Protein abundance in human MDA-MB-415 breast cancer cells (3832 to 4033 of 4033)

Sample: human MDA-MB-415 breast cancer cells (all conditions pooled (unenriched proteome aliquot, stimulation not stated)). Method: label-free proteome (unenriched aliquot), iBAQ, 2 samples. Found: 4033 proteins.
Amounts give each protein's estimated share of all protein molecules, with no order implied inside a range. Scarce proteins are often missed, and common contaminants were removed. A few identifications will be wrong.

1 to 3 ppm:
ARHGEF12 (Rho guanine nucleotide exchange factor 12) [Q9NZN5]; ARID4B (AT-rich interactive domain-containing protein 4B) [Q4LE39]; ATP9A (Probable phospholipid-transporting ATPase IIA) [O75110]; BCAS3 (BCAS3 microtubule associated cell migration factor) [Q9H6U6]; BOP1 (Ribosome biogenesis protein BOP1) [Q14137]; BRD4 (Bromodomain-containing protein 4) [O60885]; CCDC93 (Coiled-coil domain-containing protein 93) [Q567U6]; CIT (Citron Rho-interacting kinase) [O14578]; CNNM3 (Metal transporter CNNM3) [Q8NE01]; DOCK1 (Dedicator of cytokinesis protein 1) [Q14185]; EP300 (Histone acetyltransferase p300) [Q09472]; FOCAD (Focadhesin) [Q5VW36]; GOLGA4 (Golgin subfamily A member 4) [Q13439]; GPN1 (GPN-loop GTPase 1) [Q9HCN4]; IQGAP2 (Ras GTPase-activating-like protein IQGAP2) [Q13576].
KIF21A (Kinesin-like protein KIF21A) [Q7Z4S6]; LMO7 (LIM domain only protein 7) [Q8WWI1]; NDC80 (Kinetochore protein NDC80 homolog) [O14777]; NF1 (Neurofibromin) [P21359]; NMI (N-myc-interactor) [Q13287]; PIK3C2A (Phosphatidylinositol 4-phosphate 3-kinase C2 domain-containing subunit alpha) [O00443]; PRRC2A (Protein PRRC2A) [P48634]; PUS7L (Pseudouridylate synthase PUS7L) [Q9H0K6]; SMARCA2 (SWI/SNF-related matrix-associated actin-dependent regulator of chromatin subfamily A member 2) [P51531]; SMARCC1 (SWI/SNF complex subunit SMARCC1) [Q92922]; SNX15 (Sorting nexin-15) [Q9NRS6]; STRBP (Spermatid perinuclear RNA-binding protein) [Q96SI9]; SYNE2 (Nesprin-2) [Q8WXH0]; THTPA (Thiamine-triphosphatase) [Q9BU02]; TMEM131 (Transmembrane protein 131) [Q92545].
TTC27 (Tetratricopeptide repeat protein 27) [Q6P3X3]; URGCP (Up-regulator of cell proliferation) [Q8TCY9]; USP4 (Ubiquitin carboxyl-terminal hydrolase 4) [Q13107]; WASL (Actin nucleation-promoting factor WASL) [O00401]; ZMAT2 (Zinc finger matrin-type protein 2) [Q96NC0]; ZZEF1 (Zinc finger ZZ-type and EF-hand domain-containing protein 1) [O43149].

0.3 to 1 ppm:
ACOX3 (Peroxisomal acyl-coenzyme A oxidase 3) [O15254]; AKAP1 (A-kinase anchor protein 1, mitochondrial) [Q92667]; AKAP12 (A-kinase anchor protein 12) [Q02952]; ANK1 (Ankyrin-1) [P16157]; APBB2 (Amyloid beta precursor protein binding family B member 2) [Q92870]; ARAP1 (Arf-GAP with Rho-GAP domain, ANK repeat and PH domain-containing protein 1) [Q96P48]; ARFGEF1 (Brefeldin A-inhibited guanine nucleotide-exchange protein 1) [Q9Y6D6]; ARHGAP12 (Rho GTPase-activating protein 12) [Q8IWW6]; ASAP1 (Arf-GAP with SH3 domain, ANK repeat and PH domain-containing protein 1) [Q9ULH1]; ASPSCR1 (Tether containing UBX domain for GLUT4) [Q9BZE9]; ATM (Serine-protein kinase ATM) [Q13315]; ATP13A3 (Polyamine-transporting ATPase 13A3) [Q9H7F0]; ATP2B1 (Plasma membrane calcium-transporting ATPase 1) [P20020]; BAZ1B (Tyrosine-protein kinase BAZ1B) [Q9UIG0]; C2CD2L (Phospholipid transfer protein C2CD2L) [O14523]; C2CD5 (C2 domain-containing protein 5) [Q86YS7]; CAMSAP3 (Calmodulin-regulated spectrin-associated protein 3) [Q9P1Y5]; CARD14 (Caspase recruitment domain-containing protein 14) [Q9BXL6]; CCDC158 (Coiled-coil domain-containing protein 158) [Q5M9N0]; CCDC9B (Coiled-coil domain-containing protein 9B) [Q6ZUT6]; CGN (Cingulin) [Q9P2M7]; CIC (Protein capicua homolog) [Q96RK0]; CLASP1 (CLIP-associating protein 1) [Q7Z460]; COL12A1 (Collagen alpha-1(XII) chain) [Q99715]; CTTNBP2NL (CTTNBP2 N-terminal-like protein) [Q9P2B4].
DIP2A (Disco-interacting protein 2 homolog A) [Q14689]; DMXL1 (DmX-like protein 1) [Q9Y485]; ERCC6L (DNA excision repair protein ERCC-6-like) [Q2NKX8]; ESPL1 (Separin) [Q14674]; EXOC8 (Exocyst complex component 8) [Q8IYI6]; FAM111B (Serine protease FAM111B) [Q6SJ93]; FGD6 (FYVE, RhoGEF and PH domain-containing protein 6) [Q6ZV73]; FKBP9/FKBP9P1 (Peptidyl-prolyl cis-trans isomerase FKBP9) [O95302]; FNBP1 (Formin-binding protein 1) [Q96RU3]; GATAD2B (Transcriptional repressor p66-beta) [Q8WXI9]; GMIP (GEM-interacting protein) [Q9P107]; GREB1 (Protein GREB1) [Q4ZG55]; GTF3C1 (General transcription factor 3C polypeptide 1) [Q12789]; HDAC7 (Histone deacetylase 7) [Q8WUI4]; HELZ2 (3'-5' exoribonuclease HELZ2) [Q9BYK8]; HERC1 (Probable E3 ubiquitin-protein ligase HERC1) [Q15751]; HOOK3 (Protein Hook homolog 3) [Q86VS8]; IFI16 (Gamma-interferon-inducible protein 16) [Q16666]; INPPL1 (Phosphatidylinositol 3,4,5-trisphosphate 5-phosphatase 2) [O15357]; INTS10 (Integrator complex subunit 10) [Q9NVR2]; IQGAP3 (Ras GTPase-activating-like protein IQGAP3) [Q86VI3]; ITSN1 (Intersectin-1) [Q15811]; KDM6A (Lysine-specific demethylase 6A) [O15550]; KIF1C (Kinesin-like protein KIF1C) [O43896]; KIF22 (Kinesin-like protein KIF22) [Q14807].
LENG8 (Leukocyte receptor cluster member 8) [Q96PV6]; LIG3 (DNA ligase 3) [P49916]; LRRC8A (Volume-regulated anion channel subunit LRRC8A) [Q8IWT6]; LUZP1 (Leucine zipper protein 1) [Q86V48]; MDN1 (Midasin) [Q9NU22]; MIA2 (Melanoma inhibitory activity protein 2) [Q96PC5]; MKI67 (Proliferation marker protein Ki-67) [P46013]; MLH1 (DNA mismatch repair protein Mlh1) [P40692]; MPRIP (Myosin phosphatase Rho-interacting protein) [Q6WCQ1]; MTMR12 (Myotubularin-related protein 12) [Q9C0I1]; NCKIPSD (NCK-interacting protein with SH3 domain) [Q9NZQ3]; NCOR1 (Nuclear receptor corepressor 1) [O75376]; NOC2L (Nucleolar complex protein 2 homolog) [Q9Y3T9]; NOP56 (Nucleolar protein 56) [O00567]; NOTCH2 (Neurogenic locus notch homolog protein 2) [Q04721]; NRCAM (Neuronal cell adhesion molecule) [Q92823]; NUF2 (Kinetochore protein Nuf2) [Q9BZD4]; OCLN (Occludin) [Q16625]; OSBPL5 (Oxysterol-binding protein-related protein 5) [Q9H0X9]; PACSIN1 (Protein kinase C and casein kinase substrate in neurons protein 1) [Q9BY11]; PALS1 (Protein PALS1) [Q8N3R9]; PARP4 (Protein mono-ADP-ribosyltransferase PARP4) [Q9UKK3]; PATJ (InaD-like protein) [Q8NI35]; PATL1 (Protein PAT1 homolog 1) [Q86TB9]; PHC3 (Polyhomeotic-like protein 3) [Q8NDX5].
PHF3 (PHD finger protein 3) [Q92576]; PHF8 (Histone lysine demethylase PHF8) [Q9UPP1]; PIEZO1 (Piezo-type mechanosensitive ion channel component 1) [Q92508]; PIK3R2 (Phosphatidylinositol 3-kinase regulatory subunit beta) [O00459]; PIPSL (Putative PIP5K1A and PSMD4-like protein) [A2A3N6]; PITPNM1 (Membrane-associated phosphatidylinositol transfer protein 1) [O00562]; PLCG2 (1-phosphatidylinositol 4,5-bisphosphate phosphodiesterase gamma-2) [P16885]; PLEKHA6 (Pleckstrin homology domain-containing family A member 6) [Q9Y2H5]; PML (Protein PML) [P29590]; PNPLA6 (Patatin-like phospholipase domain-containing protein 6) [Q8IY17]; POGZ (Pogo transposable element with ZNF domain) [Q7Z3K3]; POLR2A (DNA-directed RNA polymerase II subunit RPB1) [P24928]; POLR3E (DNA-directed RNA polymerase III subunit RPC5) [Q9NVU0]; PPFIBP1 (Liprin-beta-1) [Q86W92]; PPP1R21 (Protein phosphatase 1 regulatory subunit 21) [Q6ZMI0]; PTPN12 (Tyrosine-protein phosphatase non-receptor type 12) [Q05209]; PTPRE (Receptor-type tyrosine-protein phosphatase epsilon) [P23469]; RALGAPA2 (Ral GTPase-activating protein subunit alpha-2) [Q2PPJ7]; RARS2 (Probable arginine--tRNA ligase, mitochondrial) [Q5T160]; RASAL2 (Ras GTPase-activating protein nGAP) [Q9UJF2]; RBIS (Ribosomal biogenesis factor) [Q8N0T1]; RBSN (Rabenosyn-5) [Q9H1K0]; RNF123 (E3 ubiquitin-protein ligase RNF123) [Q5XPI4]; RPP40 (Ribonuclease P protein subunit p40) [O75818]; RPTOR (Regulatory-associated protein of mTOR) [Q8N122].
RRM2B (Ribonucleoside-diphosphate reductase subunit M2 B) [Q7LG56]; SIAE (Sialate O-acetylesterase) [Q9HAT2]; SMG1 (Serine/threonine-protein kinase SMG1) [Q96Q15]; SOS1 (Son of sevenless homolog 1) [Q07889]; SPEN (Msx2-interacting protein) [Q96T58]; SRGAP1 (SLIT-ROBO Rho GTPase-activating protein 1) [Q7Z6B7]; STAT2 (Signal transducer and activator of transcription 2) [P52630]; SUN2 (SUN domain-containing protein 2) [Q9UH99]; SUPT6H (Transcription elongation factor SPT6) [Q7KZ85]; SURF6 (Surfeit locus protein 6) [O75683]; SVIL (Supervillin) [O95425]; SYNJ1 (Synaptojanin-1) [O43426]; TBC1D5 (TBC1 domain family member 5) [Q92609]; TBK1 (Serine/threonine-protein kinase TBK1) [Q9UHD2]; TDRD12 (Putative ATP-dependent RNA helicase TDRD12) [Q587J7]; TDRKH (Tudor and KH domain-containing protein) [Q9Y2W6]; TELO2 (Telomere length regulation protein TEL2 homolog) [Q9Y4R8]; TEX2 (Testis-expressed protein 2) [Q8IWB9]; TGS1 (Trimethylguanosine synthase) [Q96RS0]; TMF1 (TATA element modulatory factor) [P82094]; TNFAIP2 (Tumor necrosis factor alpha-induced protein 2) [Q03169]; TNS1 (Tensin-1) [Q9HBL0]; TOP2A (DNA topoisomerase 2-alpha) [P11388]; TRAPPC9 (Trafficking protein particle complex subunit 9) [Q96Q05]; TRIM24 (Transcription intermediary factor 1-alpha) [O15164].
TRPS1 (Zinc finger transcription factor Trps1) [Q9UHF7]; TTC28 (Tetratricopeptide repeat protein 28) [Q96AY4]; USP19 (Ubiquitin carboxyl-terminal hydrolase 19) [O94966]; USP40 (Ubiquitin carboxyl-terminal hydrolase 40) [Q9NVE5]; USP6NL (USP6 N-terminal-like protein) [Q92738]; VIRMA (Protein virilizer homolog) [Q69YN4]; VPS13D (Intermembrane lipid transfer protein VPS13D) [Q5THJ4]; WAPL (Wings apart-like protein homolog) [Q7Z5K2]; WDR33 (pre-mRNA 3' end processing protein WDR33) [Q9C0J8]; WNK2 (Serine/threonine-protein kinase WNK2) [Q9Y3S1]; YTHDC2 (3'-5' RNA helicase YTHDC2) [Q9H6S0]; ZMYM2 (Zinc finger MYM-type protein 2) [Q9UBW7]; ZNF148 (Zinc finger protein 148) [Q9UQR1]; ZNF217 (Zinc finger protein 217) [O75362].

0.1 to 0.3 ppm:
AKAP9 (A-kinase anchor protein 9) [Q99996]; DDX55 (ATP-dependent RNA helicase DDX55) [Q8NHQ9]; DNAJB12 (DnaJ homolog subfamily B member 12) [Q9NXW2]; DPH1 (2-(3-amino-3-carboxypropyl)histidine synthase subunit 1) [Q9BZG8]; DYNC2H1 (Cytoplasmic dynein 2 heavy chain 1) [Q8NCM8]; FRY (Protein furry homolog) [Q5TBA9]; GCC2 (GRIP and coiled-coil domain-containing protein 2) [Q8IWJ2]; LRP2 (Low-density lipoprotein receptor-related protein 2) [P98164]; MICAL3 ([F-actin]-monooxygenase MICAL3) [Q7RTP6]; MST1R (Macrophage-stimulating protein receptor) [Q04912]; NEDD1 (Protein NEDD1) [Q8NHV4]; PIK3CB (Phosphatidylinositol 4,5-bisphosphate 3-kinase catalytic subunit beta isoform) [P42338]; PKP2 (Plakophilin-2) [Q99959]; PLCH1 (1-phosphatidylinositol 4,5-bisphosphate phosphodiesterase eta-1) [Q4KWH8]; RB1 (Retinoblastoma-associated protein) [P06400]; RECQL5 (ATP-dependent DNA helicase Q5) [O94762]; SPECC1 (Cytospin-B) [Q5M775]; SYTL2 (Synaptotagmin-like protein 2) [Q9HCH5]; TOP2B (DNA topoisomerase 2-beta) [Q02880]; TRIO (Triple functional domain protein) [O75962]; TTF2 (Transcription termination factor 2) [Q9UNY4].
TUT7 (Terminal uridylyltransferase 7) [Q5VYS8]; WDR7 (WD repeat-containing protein 7) [Q9Y4E6].

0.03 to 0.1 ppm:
HERC2 (E3 ubiquitin-protein ligase HERC2) [O95714]; KMT2C (Histone-lysine N-methyltransferase 2C) [Q8NEZ4]; TRRAP (Transformation/transcription domain-associated protein) [Q9Y4A5].

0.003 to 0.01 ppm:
TTN (Titin) [Q8WZ42].